== IRGQ, Immunity-related GTPase family Q protein, Homo sapiens (entries 1 to 260 of 781) ==

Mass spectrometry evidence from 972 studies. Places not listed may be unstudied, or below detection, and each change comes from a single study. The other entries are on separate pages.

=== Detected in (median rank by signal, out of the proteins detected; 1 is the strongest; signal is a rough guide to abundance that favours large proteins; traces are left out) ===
- KURAMOCHI cells; #110 of 5100 (1 study)
- IGROV1 cells; #140 of 5200 (1 study)
- CaOV3 cells; #220 of 5000 (1 study)
- subplate; #94 of 830 (1 study)
- striatum; #100 of 840 (1 study)
- MAST109 cells; #390 of 8700 (1 study)
- ES-2 cells; #300 of 4800 (1 study)
- Mast97 cells; #420 of 8700 (1 study)
- medulloblastoma tumor; #410 of 8300 (1 study)
- OVSAHO cells; #340 of 5000 (1 study)
- cerebellar cortex; #140 of 790 (1 study)
- NIH:OVCAR-3 cells; #360 of 4900 (1 study)
- medulloblastoma; #440 of 7700 (2 studies, 400 to 490)
- dorsal subventricular zone; #140 of 770 (1 study)
- cerebellar white matter; #170 of 890 (1 study)
- iPSC-derived dopaminergic neurons; #530 of 8800 (1 study)
- lateral ganglionic eminence; #160 of 770 (1 study)
- KCNR cells; #560 of 8700 (1 study)
- mammary xenograft tumor (Homo sapiens with Mus musculus); #590 of 8100 (1 study)
- pluripotent stem cell-derived neurons; #420 of 4100 (1 study)
- induced neurons; #520 of 5900 (5 studies, 340 to 1900)
- COR-L24 cells; #660 of 8500 (1 study)
- medial ganglionic eminence; #200 of 760 (1 study)
- spinal cord; #210 of 820 (1 study)
- stem cell-derived islets; #520 of 4700 (1 study)
- telencephalic organoids; #590 of 5900 (1 study)
- neurons; #580 of 5800 (1 study)
- iPSC-derived midbrain dopaminergic neurons; #660 of 6800 (2 studies, 620 to 710)
- iPSC-derived neural cells; #760 of 8300 (1 study)
- premotor cortex; #510 of 3700 (1 study)
- cortical neurons; #420 of 2200 (1 study)
- double-positive cells; #700 of 5800 (1 study)
- hippocampal graft (Homo sapiens with Mus musculus); #810 of 7600 (1 study)
- cortical organoids; #700 of 4800 (5 studies, 410 to 790)
- iPSC-derived neuronal cells; #880 of 7600 (1 study)
- Huh-7 Lunet cells; #540 of 2700 (1 study)
- brain organoids (Homo sapiens with Oropouche virus); #800 of 5200 (1 study)
- MNT-1 cells; #860 of 5800 (2 studies, 760 to 950)
- MD55A3 cells; #1000 of 7700 (1 study)
- THP-1 macrophages (Homo sapiens with Vaccinia virus); #970 of 7200 (1 study)
- NB1 cells; #1100 of 8300 (2 studies, 740 to 1400)
- CA1 region of hippocampus; #880 of 5300 (1 study)
- THP-1 cells (Homo sapiens with Mycobacterium marinum); #670 of 3100 (1 study)
- iPSC-derived neurons; #990 of 6800 (6 studies, 570 to 4400)
- lung endothelial cells; #1200 of 8500 (1 study)
- pancreatic neuroendocrine neoplasm; #1100 of 7000 (1 study)
- neuroepithelial stem cells; #730 of 3200 (1 study)
- blood outgrowth endothelial cells; #1200 of 8300 (1 study)
- cardiac endothelial cells; #1200 of 8400 (1 study)
- hESC-derived organoids; #1100 of 7200 (1 study)
- substantia nigra; #930 of 5000 (2 studies, 890 to 980)
- cerebral organoids; #1000 of 5700 (8 studies, middle half 820 to 1200)
- iPSC-derived astrocytes; #1100 of 6900 (2 studies, 930 to 1300)
- CHME3 cells; #820 of 3800 (1 study)
- iPSC-derived cortical neurons; #990 of 5500 (2 studies, 280 to 1700)
- LM2 cells; #1200 of 7400 (1 study)
- liver endothelial cells; #1200 of 8400 (1 study)
- prostate tumor orthograft (Homo sapiens with Mus musculus); #730 of 3000 (1 study)
- brain endothelial cells; #1300 of 8500 (1 study)
- SK-MEL-28 cells; #1400 of 11000 (1 study)
- SH-SY5Y cells; #1200 of 7100 (15 studies, middle half 760 to 1800)
- SK-MEL-147 cells; #1200 of 8000 (1 study)
- IMR-90 cells; #1200 of 7500 (1 study)
- neural stem cell spheroids; #730 of 2600 (1 study)
- kidney endothelial cells; #1300 of 8500 (1 study)
- neural stem cells; #1300 of 8400 (2 studies, 940 to 1700)
- frontal lobe; #780 of 3000 (1 study)
- red blood cells; #320 of 490 (1 study)
- lentoid bodies; #1400 of 8700 (1 study)
- RC-K8 cells; #1400 of 7800 (1 study)
- BLM cells; #1400 of 7700 (1 study)
- entorhinal cortex; #1100 of 4800 (1 study)
- embryoid bodies; #1400 of 7200 (1 study)
- H9 embryonic stem cells; #1100 of 4600 (1 study)
- A2780 cells; #1300 of 6100 (4 studies, 330 to 2400)
- BeWo b30 cells; #1000 of 4000 (1 study)
- neural progenitor cells; #1300 of 6500 (4 studies, 920 to 1500)
- SaOS-2 cells; #1200 of 5400 (2 studies, 1100 to 1400)
- perirhinal cortex; #1200 of 4900 (1 study)
- hippocampus; #1100 of 4100 (4 studies, 760 to 1200)
- THP-1 macrophages; #1200 of 4900 (9 studies, middle half 1100 to 1300)
- glioblastoma cells; #1400 of 6800 (4 studies, 1200 to 1800)
- LUHMES cells; #1200 of 4700 (2 studies, 1100 to 1300)
- temporal cortex; #1200 of 4800 (2 studies, 980 to 1400)
- iPSC-derived podocytes; #1000 of 3400 (1 study)
- olfactory bulb; #910 of 2700 (1 study)
- luminal progenitor cells; #1300 of 5800 (1 study)
- ABC-1 cells; #1000 of 3300 (1 study)
- cerebral cortex; #1200 of 4600 (6 studies, 170 to 1800)
- 1321N1 cells; #1800 of 11000 (1 study)
- HEK293 Flp-In cells; #1600 of 8400 (1 study)
- colon submucosa/wall; #980 of 3000 (1 study)
- NCI-H929 cells; #1600 of 8500 (1 study)
- prefrontal cortex; #1300 of 5100 (2 studies, 760 to 1800)
- WM239A cells; #1500 of 7200 (1 study)
- iPSC-derived astrocytes (Homo sapiens with JC polyomavirus); #1600 of 7600 (1 study)
- JHOC-5 cells; #1500 of 6900 (2 studies, 270 to 2700)
- MFM223 and MDA-MB-231 cells; #1500 of 6900 (1 study)
- coronary artery smooth muscle cells; #1100 of 3800 (1 study)
- lung adenocarcinoma cells; #1600 of 7100 (2 studies, 1400 to 1700)
- choroid plexus organoids; #1500 of 6300 (1 study)
- trophoblast stem cells; #1400 of 5200 (2 studies, 1300 to 1400)
- jejunal enteroids; #1600 of 6700 (1 study)
- H1299 cells; #1700 of 7500 (2 studies, 1300 to 2100)
- differentiated neurons; #1100 of 3200 (1 study)
- MelJuSo cells; #1600 of 6700 (1 study)
- K029A cells; #1600 of 6600 (1 study)
- tumor; #1500 of 6200 (1 study)
- differentiated neural progenitor cells; #1500 of 5900 (1 study)
- cultured cancer cells; #1800 of 8300 (1 study)
- glioma stem cells; #1700 of 7000 (3 studies, 1600 to 2400)
- olfactory neuroepithelial cells; #1100 of 2900 (1 study)
- VL-17A cells; #1600 of 6100 (1 study)
- TT cells; #1800 of 8100 (1 study)
- Flp-In 293 cells; #1800 of 7700 (1 study)
- liver sinusoidal endothelial cells; #1700 of 6800 (1 study)
- hTERT RPE-1 cells; #1700 of 7100 (3 studies, 1500 to 1900)
- DAOY cells; #1600 of 5900 (2 studies, 1400 to 1800)
- U-87 MG cells; #1800 of 7400 (3 studies, 1500 to 1800)
- differentiated SH-SY5Y cells; #750 of 1300 (1 study)
- 92-1 cells; #1100 of 2900 (1 study)
- HCT-15 cells; #1600 of 5900 (2 studies, 800 to 2400)
- motor cortex; #1200 of 3000 (1 study)
- dermal microvascular endothelial cells; #1700 of 6700 (2 studies, 1400 to 2000)
- induced pluripotent stem cells; #1800 of 7300 (17 studies, middle half 1500 to 2400)
- HFFF2 cells (Homo sapiens with Human betaherpesvirus 5); #1700 of 6800 (1 study)
- intestine; #1100 of 2600 (1 study)
- 22Rv1 cells; #1600 of 5600 (6 studies, 670 to 2300)
- lymphoma cell lines; #2000 of 9100 (1 study)
- pancreatic duct-like organoids; #1500 of 5200 (2 studies, 1200 to 1900)
- brainstem organoids; #1200 of 3000 (1 study)
- hepatic stellate cells; #1700 of 6400 (1 study)
- iPSC-derived cardiomyocytes; #1700 of 6100 (6 studies, 1200 to 3300)
- jejunal enterocytes; #1700 of 6200 (1 study)
- HEK293A cells; #1400 of 4400 (1 study)
- H4 cells; #1500 of 5100 (1 study)
- jejunal mucosa; #1700 of 6400 (1 study)
- SNU-387 cells; #1700 of 6300 (2 studies, 1500 to 2000)
- U1 cells (Homo sapiens with Human immunodeficiency virus 1); #1800 of 6400 (1 study)
- BT-474 cells; #1700 of 5800 (4 studies, 940 to 1900)
- SK-MEL-2 cells; #1800 of 6600 (1 study)
- BEAS-2B cells; #1600 of 5100 (2 studies, 1200 to 2000)
- T24 cells; #1700 of 5700 (3 studies, 1500 to 2800)
- NCM460 cells; #820 of 1300 (1 study)
- bronchial epithelial cells (Homo sapiens with Severe acute respiratory syndrome coronavirus 2); #1600 of 5400 (1 study)
- right ventricle myocardium; #1200 of 2600 (1 study)
- MCF7 and T47D cells; #1900 of 7400 (1 study)
- SK-N-SH cells (Homo sapiens with Japanese encephalitis virus); #1300 of 3200 (1 study)
- NBL-S cells; #1400 of 3900 (1 study)
- iPSC-derived cardiomyocyte differentiation culture; #1500 of 4400 (1 study)
- RERF-LC-KJ cells; #1300 of 3300 (1 study)
- iPSC-derived myoblasts; #1700 of 5700 (1 study)
- HPAC cells; #1800 of 6100 (1 study)
- aortic endothelial cells; #1800 of 6100 (2 studies, 1100 to 2400)
- JeKo-1 cells; #1700 of 5500 (1 study)
- mature monocyte-derived dendritic cells; #1400 of 3800 (1 study)
- cardiac fibroblasts; #1500 of 3900 (1 study)
- NALM-6 cells; #2100 of 8100 (1 study)
- T-REx-293 cells; #1900 of 7100 (2 studies, 1400 to 2400)
- brain microvascular endothelial cells; #1600 of 4900 (5 studies, 1500 to 2600)
- HEK293 cells; #1900 of 6400 (41 studies, middle half 1500 to 2300)
- HT-29 cells; #2100 of 8000 (4 studies, 1500 to 2600)
- U251 cells; #1700 of 5400 (3 studies, 1500 to 1900)
- nasal secretions; #870 of 1400 (1 study)
- LX-2 cells; #2000 of 7300 (2 studies, 1600 to 2400)
- skin tumor; #1900 of 6500 (1 study)
- urothelial tumoroids; #1400 of 3800 (1 study)
- urothelial tumor cells; #1400 of 3700 (1 study)
- OV81.2 cells; #2000 of 7200 (1 study)
- embryonic stem cells; #2000 of 7200 (5 studies, 2000 to 3500)
- endothelial colony forming cells; #2200 of 8300 (1 study)
- cultured breast cell line; #2000 of 6900 (1 study)
- OCI-Ly1 cells; #2100 of 7900 (1 study)
- SW48 cells; #1400 of 3400 (1 study)
- U2OS cells; #1900 of 6600 (13 studies, middle half 1600 to 2300)
- cholangiocytes; #2100 of 7500 (1 study)
- dermal fibroblasts; #1800 of 5700 (7 studies, 280 to 3800)
- granulosa cells; #1600 of 4600 (3 studies, 1500 to 2600)
- bone marrow mesenchymal stromal cells; #1800 of 5800 (1 study)
- Huh7 cells; #2100 of 7400 (9 studies, middle half 1300 to 2500)
- OE19 cells; #1400 of 3200 (1 study)
- pancreatic islets; #1700 of 4700 (3 studies, 1200 to 1900)
- prostate cancer cells; #2400 of 9600 (1 study)
- patient-derived glioblastoma cells; #1500 of 4100 (1 study)
- astrocytes; #1500 of 4000 (3 studies, 980 to 2600)
- MV4-11 cells; #1900 of 6300 (6 studies, 1200 to 2600)
- bronchial epithelial cells; #1500 of 3600 (2 studies, 1000 to 1900)
- anterior lens capsule; #1800 of 5500 (1 study)
- mesenchymal stem cells; #1900 of 6300 (3 studies, 1700 to 3000)
- OPM-2 cells; #2200 of 8100 (1 study)
- monocyte-derived macrophages; #1900 of 5700 (6 studies, 1100 to 2500)
- bronchial epithelial cells (Homo sapiens with Severe acute respiratory syndrome-related coronavirus); #1800 of 5400 (1 study)
- naive pluripotent stem cells; #1600 of 4300 (1 study)
- IMR-32 cells; #1400 of 3200 (1 study)
- AC16 cells (Homo sapiens with Severe acute respiratory syndrome coronavirus 2); #1700 of 4400 (1 study)
- esophagus; #1900 of 5800 (3 studies, 1400 to 2900)
- kidney tubular epithelial cells; #2400 of 9200 (1 study)
- myotubes; #1500 of 3500 (2 studies, 1100 to 1900)
- seminal vesicle; #1100 of 1800 (1 study)
- breast tumor; #1700 of 4500 (4 studies, 820 to 2800)
- SK-OV-3 cells; #1700 of 4400 (4 studies, 270 to 3300)
- pancreatic cancer cell lines; #1500 of 3500 (1 study)
- UPMD2 cells; #1400 of 3200 (1 study)
- UM-UC-3 cells; #1800 of 5200 (1 study)
- HUVEC; #2000 of 6500 (5 studies, 1100 to 3000)
- iPSC-derived retinal pigment epithelium; #2200 of 7600 (1 study)
- MDA-MB-468 cells; #2000 of 6200 (4 studies, 1900 to 2700)
- ovarian clear cell carcinoma cells; #2000 of 6100 (1 study)
- kidney tubules; #1800 of 5000 (1 study)
- tumor-associated macrophages; #1700 of 4700 (2 studies, 1500 to 2000)
- AC16 cells; #2100 of 6500 (2 studies, 1500 to 2600)
- rectal cancer; #1600 of 4000 (1 study)
- LN-229 cells; #1400 of 2900 (1 study)
- Huh1 cells; #2000 of 5900 (2 studies, 1700 to 2200)
- NCI-H1568 cells; #2200 of 7200 (1 study)
- SK-N-SH cells (Homo sapiens with West Nile virus); #1500 of 3200 (1 study)
- JJN-3 cells; #2400 of 8400 (1 study)
- midbrain organoids; #1700 of 4400 (2 studies, 250 to 3200)
- skin organoid epidermis; #2200 of 7100 (1 study)
- SK-N-SH cells; #1500 of 3300 (1 study)
- THP-1 cells; #1900 of 5100 (13 studies, middle half 1400 to 3100)
- MRC-5 cells (Homo sapiens with Simian adenovirus Y25 with Severe acute respiratory syndrome coronavirus 2); #2000 of 5900 (1 study)
- SK-N-BE(2) cells; #2100 of 6600 (2 studies, 1300 to 2900)
- MOLT-4 cells; #2000 of 5600 (2 studies, 1700 to 2200)
- tear fluid; #1500 of 3100 (3 studies, 1200 to 1500)
- white matter; #1600 of 3600 (3 studies, 830 to 1600)
- DU145 cells; #2100 of 6200 (2 studies, 2000 to 2100)
- melanoma tumor; #1400 of 2700 (1 study)
- MDA-MB-231 cells; #1800 of 4900 (29 studies, middle half 1500 to 2400)
- dental pulp stem cells; #1700 of 4400 (1 study)
- brain; #1800 of 4700 (5 studies, 690 to 2100)
- EBC-1 cells; #2200 of 7100 (1 study)
- HEK293T cells; #2000 of 5600 (40 studies, middle half 1500 to 2400)
- low-grade serous ovarian carcinoma cell lines; #2000 of 5500 (1 study)
- right atrium; #1900 of 5200 (2 studies, 1700 to 2200)
- epidermis of skin equivalent; #1600 of 3700 (1 study)
- monocyte-derived mature dendritic cells; #1700 of 3900 (1 study)
- microglia; #2300 of 7200 (1 study)
- VCaP cells; #2100 of 6300 (2 studies, 1900 to 2400)
- gingival fibroblasts (Homo sapiens with Human alphaherpesvirus 1); #1900 of 5200 (1 study)
- HCCLM3 cells; #2100 of 5800 (1 study)
- cartilage chondrocytes; #1500 of 3100 (1 study)
- iPS cells; #2300 of 7100 (2 studies, 1600 to 3000)
- cerebellum; #1700 of 3800 (1 study)
- trigeminal ganglion; #1300 of 2300 (1 study)
- hepatocytes; #1600 of 3500 (7 studies, 1200 to 2200)
- QBI-293 cells; #2300 of 7000 (1 study)
- EGI-1 cells; #2100 of 5800 (1 study)
- bone marrow plasma cells; #1900 of 4900 (2 studies, 1600 to 2200)
- A549 cells (Homo sapiens with Simian adenovirus Y25 with Severe acute respiratory syndrome coronavirus 2); #2200 of 6400 (1 study)
- 293T cells (Homo sapiens with Severe acute respiratory syndrome coronavirus 2); #2400 of 7600 (1 study)
- A549 cells; #2200 of 6400 (25 studies, middle half 1800 to 2600)
- A549-ACE2 cells (Homo sapiens with Severe acute respiratory syndrome-related coronavirus); #2100 of 5700 (1 study)
- skeletal muscle fibers; #1400 of 2700 (2 studies, 990 to 1800)
- lung; #2300 of 7300 (4 studies, 2000 to 3300)
- intestinal epithelial cell monolayers; #2000 of 5500 (1 study)
- medulla oblongata; #1500 of 2900 (1 study)
- 293T cells; #2000 of 5400 (2 studies, 1700 to 2400)
- AGS cells; #2000 of 5300 (3 studies, 1700 to 2400)
- Huh7 cells (Homo sapiens with MERS coronavirus); #2300 of 6900 (1 study)